## Culture-fluid proteome of Flavobacterium johnsoniae UW101 (1 to 307 of 1231)

Flavobacterium johnsoniae secretes many proteins through its type IX secretion system (T9SS), including the chitinase ChiA and the cell-surface adhesins SprB and RemA that drive gliding motility. Proteins released into the culture fluid by growing cells were separated on a gel into bands and identified by mass spectrometry.

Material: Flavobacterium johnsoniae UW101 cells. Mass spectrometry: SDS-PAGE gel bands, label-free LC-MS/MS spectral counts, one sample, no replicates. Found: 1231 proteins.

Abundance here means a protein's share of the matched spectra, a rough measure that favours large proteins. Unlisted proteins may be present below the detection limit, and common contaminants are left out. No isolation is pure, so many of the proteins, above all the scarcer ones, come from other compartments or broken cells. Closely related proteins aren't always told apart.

symbol	protein	abundance (%)
Fjoh_0606	YD repeat protein	3.2
chiA	Chitinase ChiA	1.9
Fjoh_0601	Uncharacterized protein	1.6
Fjoh_2059	Uncharacterized protein	1.3
Fjoh_2058	VWFA domain-containing protein	1.3
Fjoh_0602	Two component regulator three Y domain protein	1.2
Fjoh_0823	Hypothetical lipoprotein	1.2
Fjoh_3108	T9SS type A sorting domain-containing protein	1
Fjoh_0074	Endonuclease/exonuclease/phosphatase	1
Fjoh_5006	Hypothetical lipoprotein	0.98
Fjoh_1780	Lipid/polyisoprenoid-binding YceI-like domain-containing protein	0.93
Fjoh_1189	Regulator of chromosome condensation, RCC1	0.9
Fjoh_1188	Secretion system C-terminal sorting domain-containing protein	0.89
Fjoh_0604	PKD domain containing protein	0.78
Fjoh_3246	Uncharacterized protein	0.76
Fjoh_1698	Hypothetical lipoprotein	0.76
Fjoh_3729	YD repeat-containing protein	0.67
Fjoh_2667	YD repeat protein	0.67
Fjoh_2960	LVIVD repeat protein	0.66
Fjoh_0886	Peptidase family M4, thermolysin	0.64
Fjoh_1410	PKD domain containing protein	0.62
Fjoh_2067	Uncharacterized protein	0.61
Fjoh_5007	Cytochrome-c peroxidase	0.6
sprB	SprB	0.56
Fjoh_2068	Uncharacterized protein	0.56
Fjoh_0603	PKD domain containing protein	0.54
Fjoh_0403	SusC-like TonB-dependent receptor	0.53
Fjoh_2150	Secretion system C-terminal sorting domain-containing protein	0.53
Fjoh_1561	RagB/SusD domain protein	0.49
Fjoh_1781	Lipid/polyisoprenoid-binding YceI-like domain-containing protein	0.49
Fjoh_0416	Dipeptidyl-peptidase	0.46
Fjoh_0697	OmpA/MotB domain protein	0.45
Fjoh_1393	Hypothetical lipoprotein	0.45
Fjoh_1952	Aconitate hydratase A	0.44
Fjoh_1722	DUF1573 domain-containing protein	0.44
Fjoh_1874	Hypothetical lipoprotein	0.42
Fjoh_3324	Carbohydrate binding module family 6 protein	0.41
Fjoh_1022	cellulase	0.39
Fjoh_2687	Conserved repeat domain protein	0.37
Fjoh_3777	T9SS type A sorting domain-containing protein	0.37
remA	RemA	0.37
Fjoh_4558	RagB/SusD domain protein	0.36
Fjoh_0367	Citrate synthase	0.36
Fjoh_4176	Beta-1,3-glucanase-like protein Glycoside hydrolase family 64	0.35
Fjoh_2057	Putative tail fiber protein gp53-like C-terminal domain-containing protein	0.35
Fjoh_3247	Leucine-rich repeat-containing protein, typical subtype	0.35
Fjoh_1753	L-glutamate gamma-semialdehyde dehydrogenase	0.34
Fjoh_0736	SusC-like TonB-dependent receptor	0.34
Fjoh_4177	Candidate beta-1,3-glucanase Glycoside hydrolase family 16	0.34
Fjoh_1905	Candidate beta-glycosidase glycoside hydrolase family 5	0.33
Fjoh_2389	Peptidase S8 and S53, subtilisin, kexin, sedolisin	0.33
Fjoh_1651	Malate dehydrogenase (Oxaloacetate-decarboxylating) (NADP(+))., Phosphate acetyltransferase	0.33
Fjoh_0404	RagB/SusD domain protein	0.32
pckA	Phosphoenolpyruvate carboxykinase (ATP)	0.31
Fjoh_4541	Allergen V5/Tpx-1 family protein	0.31
Fjoh_1951	Aconitase	0.29
Fjoh_0092	Hypothetical lipoprotein	0.29
eno	Enolase	0.28
Fjoh_1779	Porin	0.28
fusA	Elongation factor G	0.28
rpsA	30S ribosomal protein S1	0.28
ileS	Isoleucine--tRNA ligase	0.27
Fjoh_4676	Dihydrolipoyl dehydrogenase	0.26
Fjoh_2051	Uncharacterized protein	0.26
ackA	Acetate kinase	0.25
Fjoh_0798	Proprotein convertase, P	0.25
nagB	Glucosamine-6-phosphate deaminase	0.25
Fjoh_4814	SusC-like TonB-dependent receptor	0.25
Fjoh_0547	Secretion system C-terminal sorting domain-containing protein	0.24
Fjoh_0609	Uncharacterized protein	0.24
gcvP	Glycine dehydrogenase (decarboxylating)	0.24
Fjoh_1208	Candidate alpha glycosidase Glycoside hydrolase family 13	0.24
kgd	oxoglutarate dehydrogenase (succinyl-transferring)	0.24
Fjoh_4590	Glyceraldehyde-3-phosphate dehydrogenase	0.24
Fjoh_1948	Candidate alpha amylase Glycoside hydrolase family 13	0.23
Fjoh_5040	Uncharacterized protein	0.23
Fjoh_0263	Hypothetical lipoprotein	0.23
Fjoh_4753	3-hydroxyacyl-CoA dehydrogenase, NAD-binding	0.23
Fjoh_2052	Uncharacterized protein	0.23
Fjoh_4597	Peptidase subfamily M43A	0.23
icmF	Fused isobutyryl-CoA mutase	0.23
Fjoh_3420	Uncharacterized protein	0.23
Fjoh_4888	Lipid/polyisoprenoid-binding YceI-like domain-containing protein	0.22
Fjoh_1463	Fructose-bisphosphate aldolase	0.22
Fjoh_2050	Trimeric autotransporter adhesin	0.22
Fjoh_0093	Peptidase S41, subfamily S41A unassigned peptidases	0.21
Fjoh_2277	DUF1573 domain-containing protein	0.21
Fjoh_0405	Hypothetical lipoprotein	0.21
Fjoh_4512	3-methyl-2-oxobutanoate dehydrogenase (2-methylpropanoyl-transferring)	0.21
Fjoh_1407	Hypothetical lipoprotein	0.2
Fjoh_4815	RagB/SusD domain protein	0.2
Fjoh_1141	Pyruvate kinase	0.2
Fjoh_0729	4-hydroxyphenylpyruvate dioxygenase	0.2
ahcY	Adenosylhomocysteinase	0.2
Fjoh_4174	Predicted carbohydrate binding protein	0.2
Fjoh_0022	Alanine dehydrogenase	0.2
Fjoh_3180	Hypothetical lipoprotein	0.2
Fjoh_2566	Candidate pectin or pectate lyase Polysaccharide lyase family 1	0.2
Fjoh_1123	PKD domain containing protein	0.2
Fjoh_1635	4Fe-4S ferredoxin, iron-sulfur binding domain protein	0.2
Fjoh_3186	Hypothetical lipoprotein	0.2
katG	Catalase-peroxidase	0.19
pnp	Polyribonucleotide nucleotidyltransferase	0.19
Fjoh_3529	Phosphate acetyltransferase	0.19
Fjoh_0488	TPR repeat-containing protein	0.19
Fjoh_1394	Hypothetical lipoprotein	0.18
Fjoh_0248	Hypothetical lipoprotein	0.18
rplC	Large ribosomal subunit protein uL3	0.18
Fjoh_2944	Glutathione peroxidase	0.18
tsf	Elongation factor Ts	0.18
Fjoh_4770	Branched-chain-amino-acid aminotransferase	0.18
Fjoh_1747	Aminotransferase	0.18
Fjoh_3296	Secretion system C-terminal sorting domain-containing protein	0.18
Fjoh_0636	Peptidase S9, prolyl oligopeptidase active site domain protein	0.18
rpoC	DNA-directed RNA polymerase subunit beta'	0.18
Fjoh_4934	T9SS type B sorting domain-containing protein	0.17
Fjoh_1419	Peptidase family S9B, dipeptidylpeptidase IV domain protein	0.17
Fjoh_2538	Cytochrome c, class I	0.17
Fjoh_4612	acetyl-CoA C-acetyltransferase	0.17
Fjoh_4720	Hypothetical lipoprotein	0.17
Fjoh_0959	PgPepO oligopeptidase peptidase family M13	0.17
Fjoh_1560	SusC-like TonB-dependent receptor	0.16
metK	S-adenosylmethionine synthase	0.16
Fjoh_4431	Candidate dextranase Glycoside hydrolase family 66	0.16
Fjoh_3392	Candidate beta-glucosidase Glycoside hydrolase family 3	0.16
sucC	Succinate--CoA ligase [ADP-forming] subunit beta	0.16
rplB	Large ribosomal subunit protein uL2	0.16
Fjoh_1191	Peptidase family M1, membrane alanine aminopeptidase	0.15
Fjoh_4268	Hypothetical lipoprotein	0.15
pdhA	Pyruvate dehydrogenase E1 component subunit alpha	0.15
secDF	Multifunctional fusion protein	0.15
Fjoh_2434	Candidate beta-glycosidase Glycoside hydrolase family 16	0.15
thrS	Threonine--tRNA ligase	0.15
purL	Phosphoribosylformylglycinamidine synthase	0.14
glyA	Serine hydroxymethyltransferase	0.14
asd	Aspartate-semialdehyde dehydrogenase	0.14
rpoB	DNA-directed RNA polymerase subunit beta	0.14
Fjoh_1130	Amidophosphoribosyltransferase	0.14
Fjoh_1262	Candidate alpha,alpha-trehalase Glycoside hydrolase family 37	0.14
Fjoh_4808	beta-N-acetylhexosaminidase	0.14
gyrA	DNA gyrase subunit A	0.14
Fjoh_2131	Cystathionine gamma-synthase	0.14
aspS	Aspartate--tRNA ligase	0.14
gldM	GldM	0.14
Fjoh_4721	Endonuclease I	0.14
Fjoh_0983	T9SS C-terminal target domain-containing protein	0.14
pheT	Phenylalanine--tRNA ligase beta subunit	0.14
Fjoh_1507	Ferredoxin--NADP reductase	0.14
Fjoh_2201	Leucine dehydrogenase	0.14
Fjoh_1109	Histidine ammonia-lyase	0.14
Fjoh_1231	Candidate pectin or pectate lyase	0.14
Fjoh_2191	Peptidyl-prolyl cis-trans isomerase	0.14
Fjoh_3952	Conserved repeat domain protein	0.14
valS	Valine--tRNA ligase	0.13
tpiA	Triosephosphate isomerase	0.13
Fjoh_1739	Isocitrate lyase	0.13
Fjoh_2810	Deoxyhypusine synthase	0.13
purD	Phosphoribosylamine--glycine ligase	0.13
atpD	ATP synthase subunit beta	0.13
Fjoh_0455	Cyclohex-1-ene-1-carbonyl-CoA dehydrogenase	0.13
Fjoh_1313	prolyl oligopeptidase	0.13
Fjoh_4799	6-phosphogluconate dehydrogenase, decarboxylating	0.13
Fjoh_1873	PKD domain containing protein	0.13
Fjoh_0159	Hypothetical lipoprotein	0.13
Fjoh_3818	T9SS C-terminal target domain-containing protein	0.13
guaA	GMP synthase [glutamine-hydrolyzing]	0.13
Fjoh_4802	Hypothetical lipoprotein	0.13
serC	Phosphoserine aminotransferase	0.13
Fjoh_2451	6-phosphogluconolactonase	0.13
pgi	Glucose-6-phosphate isomerase	0.13
gpmI	2,3-bisphosphoglycerate-independent phosphoglycerate mutase	0.13
Fjoh_1430	Carboxyl-terminal processing peptidase-1	0.13
Fjoh_1190	Peptidase families S8 and S53, subtilisin, kexin, sedolisin	0.13
Fjoh_0676	succinate dehydrogenase	0.12
Fjoh_2117	Thioredoxin peroxidase	0.12
Fjoh_1360	Peptidase subfamily M20A peptidase dimerisation domain protein	0.12
fabV	Enoyl-[acyl-carrier-protein] reductase [NADH]	0.12
Fjoh_2839	2OG-Fe(II) oxygenase	0.12
Fjoh_1773	Aminopeptidase N-like protein	0.12
Fjoh_4816	Uncharacterized conserved protein UCP016719	0.12
Fjoh_1260	TonB-dependent receptor	0.12
Fjoh_0764	Hypothetical lipoprotein	0.12
Fjoh_4657	ornithine aminotransferase	0.12
Fjoh_2708	UspA domain protein	0.12
Fjoh_0688	Xaa-Pro aminopeptidase	0.12
Fjoh_1269	Secretion system C-terminal sorting domain-containing protein	0.12
Fjoh_0803	T9SS sorting signal type C domain-containing protein	0.12
Fjoh_1311	Outer membrane protein beta-barrel domain-containing protein	0.12
Fjoh_0957	Delta-aminolevulinic acid dehydratase	0.12
secA	Protein translocase subunit SecA	0.11
Fjoh_2419	8-amino-7-oxononanoate synthase	0.11
Fjoh_0881	Fumarate hydratase class I	0.11
Fjoh_2524	2,3,4,5-tetrahydropyridine-2,6-dicarboxylate N-succinyltransferase	0.11
Fjoh_2054	Fibronectin, type III domain protein	0.11
Fjoh_4094	RagB/SusD domain protein	0.11
argS	Arginine--tRNA ligase	0.11
Fjoh_4559	SusC-like TonB-dependent receptor	0.11
Fjoh_3194	T9SS C-terminal target domain-containing protein	0.11
Fjoh_2133	Dihydrolipoyl dehydrogenase	0.11
Fjoh_3953	Uncharacterized protein	0.11
atpA	ATP synthase subunit alpha	0.11
Fjoh_2055	DUF5977 domain-containing protein	0.11
Fjoh_3307	Glucose sorbosone dehydrogenase	0.11
purA	Adenylosuccinate synthetase	0.1
Fjoh_1475	Transketolase, central region	0.1
Fjoh_1408	Candidate alpha-glycosidase Glycoside hydrolase family 13	0.099
Fjoh_3290	Hypothetical lipoprotein	0.099
rpsC	Small ribosomal subunit protein uS3	0.099
Fjoh_3907	Nickel-dependent hydrogenase, large subunit	0.099
Fjoh_0260	Heat shock protein Hsp90	0.096
lysS	Lysine--tRNA ligase	0.096
clpP	ATP-dependent Clp protease proteolytic subunit	0.096
Fjoh_4787	Saccharopine dehydrogenase	0.096
glmS	Glutamine--fructose-6-phosphate aminotransferase [isomerizing]	0.096
pfkA	ATP-dependent 6-phosphofructokinase	0.096
Fjoh_0429	Peptidase family M3 Oligopeptidase A	0.096
Fjoh_0266	Phosphohexomutase	0.096
Fjoh_0049	Transketolase, central region	0.096
sucD	Succinate--CoA ligase	0.096
Fjoh_2510	Hypothetical lipoprotein	0.093
Fjoh_1064	Nucleotidyl transferase	0.093
Fjoh_1415	Periplasmic chaperone PpiD	0.093
Fjoh_2583	ATPase AAA-2 domain protein	0.093
Fjoh_3867	Candidate beta-glycosidase Glycoside hydrolase family 16	0.093
Fjoh_3297	Cell wall anchor protein	0.093
Fjoh_3881	RagB/SusD domain protein	0.093
Fjoh_4175	chitinase	0.093
rplY	Large ribosomal subunit protein bL25	0.093
Fjoh_4881	Beta-lactamase domain protein	0.093
Fjoh_3389	Candidate beta-glycosidase Glycoside hydrolase family 3	0.093
metG	Methionine--tRNA ligase	0.093
Fjoh_4819	beta-N-acetylhexosaminidase	0.093
kbl	2-amino-3-ketobutyrate coenzyme A ligase	0.09
pgk	Phosphoglycerate kinase	0.09
nuoF	NADH-quinone oxidoreductase subunit F	0.09
Fjoh_0760	Iron-containing alcohol dehydrogenase	0.09
aroC	Chorismate synthase	0.09
leuS	Leucine--tRNA ligase	0.09
Fjoh_1568	DUF3857 domain-containing protein	0.09
Fjoh_3417	Hypothetical lipoprotein	0.09
gldN	GldN	0.09
sprD	SprD	0.09
Fjoh_4510	Cytokinin riboside 5'-monophosphate phosphoribohydrolase	0.09
Fjoh_4750	PKD domain containing protein	0.087
Fjoh_1727	DegT/DnrJ/EryC1/StrS aminotransferase	0.087
Fjoh_1902	Aromatic amino acid hydroxylase	0.087
Fjoh_2921	OmpA/MotB domain protein	0.087
Fjoh_2253	Peptidase family M16 domain protein	0.087
carB	Carbamoyl-phosphate synthase, large subunit	0.087
hutU	Urocanate hydratase	0.087
Fjoh_1129	Superoxide dismutase	0.087
Fjoh_3514	Outermembrane protein	0.084
Fjoh_1567	Periplasmic beta-glucosidase	0.084
Fjoh_4167	alcohol dehydrogenase	0.084
Fjoh_0556	Uroporphyrinogen-III synthase	0.081
Fjoh_3416	Nitrilase/cyanide hydratase and apolipoprotein N-acyltransferase	0.081
Fjoh_3122	DUF4861 domain-containing protein	0.081
gltX	Glutamate--tRNA ligase	0.081
Fjoh_2433	Hypothetical lipoprotein	0.081
Fjoh_1730	Malonyl CoA-acyl carrier protein transacylase	0.081
Fjoh_4756	Acyl-CoA dehydrogenase domain protein	0.081
Fjoh_1016	Putative auto-transporter adhesin head GIN domain-containing protein	0.081
Fjoh_2456	Pectin or pectate lyase-like protein Polysaccharide lyase family 1	0.081
Fjoh_1255	Dihydrolipoyllysine-residue succinyltransferase component of 2-oxoglutarate dehydrogenase complex	0.078
Fjoh_0075	Short-chain dehydrogenase/reductase SDR	0.078
Fjoh_1552	Dihydrolipoamide acetyltransferase component of pyruvate dehydrogenase complex	0.078
Fjoh_1778	Lipid/polyisoprenoid-binding YceI-like domain-containing protein	0.078
rplS	Large ribosomal subunit protein bL19	0.078
rpoA	DNA-directed RNA polymerase subunit alpha	0.078
Fjoh_3191	Glyoxalase/bleomycin resistance protein/dioxygenase	0.078
Fjoh_1012	Glutamine--tRNA ligase	0.075
rpsD	Small ribosomal subunit protein uS4	0.075
Fjoh_4723	Endonuclease I	0.075
Fjoh_2556	Proline-specific endopeptidase	0.075
Fjoh_4550	Probable ATP-binding protein YbiT	0.075
Fjoh_4501	DUF541 domain-containing protein	0.075
tal	Probable transaldolase	0.075
Fjoh_0514	chorismate mutase	0.075
Fjoh_2402	RNA helicase	0.075
Fjoh_0571	Thioredoxin family protein	0.075
Fjoh_4673	Hypothetical lipoprotein	0.075
Fjoh_4600	Uncharacterized protein	0.075
Fjoh_0889	Candidate bifunctional family GT51 beta-glycosyltransferase/PBP transpeptidase (Candidate murein polymerase) Glycosyltransferase family 51	0.075
Fjoh_0490	TonB family protein	0.075
gldK	GldK	0.075
ftsH	ATP-dependent zinc metalloprotease FtsH	0.075
Fjoh_2867	Peptidase family M1, membrane alanine aminopeptidase	0.075
proS	Proline--tRNA ligase	0.075
gldJ	GldJ	0.075
Fjoh_3293	Alcohol dehydrogenase GroES domain protein	0.075
Fjoh_0422	Glucose/sorbosone dehydrogenase-like protein	0.072
Fjoh_0225	Peptidase subfamily M48-like protein	0.072
Fjoh_0660	Tetratricopeptide repeat protein	0.072
Fjoh_2367	peptidylprolyl isomerase	0.072
Fjoh_2111	Possible lipoprotein carrier protein LolA	0.072
Fjoh_2730	Ankyrin	0.072
Fjoh_2967	Aldehyde dehydrogenase	0.072
rplD	Large ribosomal subunit protein uL4	0.072
Fjoh_4436	Melibiase A	0.069
Fjoh_2806	Phosphoenolpyruvate carboxylase	0.069
rpsH	Small ribosomal subunit protein uS8	0.069
Fjoh_1551	Aminopeptidase N	0.069
purC	Phosphoribosylaminoimidazole-succinocarboxamide synthase	0.069
Fjoh_0928	TonB-dependent receptor, plug	0.069
rplM	Large ribosomal subunit protein uL13	0.069
Fjoh_1152	Aminopeptidase	0.069
Fjoh_0112	Phosphoglucomutase/phosphomannomutase alpha/beta/alpha domain I	0.069

Many of the leading proteins carry T9SS C-terminal sorting domains or PKD domains, or are large repeat proteins. Other prominent secreted proteins include chitinase ChiA, a thermolysin-family peptidase, a cellulase, and the motility adhesins SprB and RemA. Cytoplasmic enzymes such as aconitate hydratase and citrate synthase are also present, probably released by lysed cells or in membrane vesicles.